# PLEOSDRAFT_1047807, Carboxylic ester hydrolase, Pleurotus ostreatus [A0A067NLN4]

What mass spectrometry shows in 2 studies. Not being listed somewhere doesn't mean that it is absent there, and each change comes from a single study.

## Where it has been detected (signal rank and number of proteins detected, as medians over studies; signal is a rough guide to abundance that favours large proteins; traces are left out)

- cultured cells — no. 1200 of 3500 (2 studies, 700 to 1700)

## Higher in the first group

- xylose only vs glucose only as carbon source [Pleurotus ostreatus mycelium grown in submerged culture]: 2.2-fold (n=2)

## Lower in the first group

- 30% glucose/70% xylose vs glucose only as carbon source [Pleurotus ostreatus mycelium grown in submerged culture]: 1.5-fold (n=2)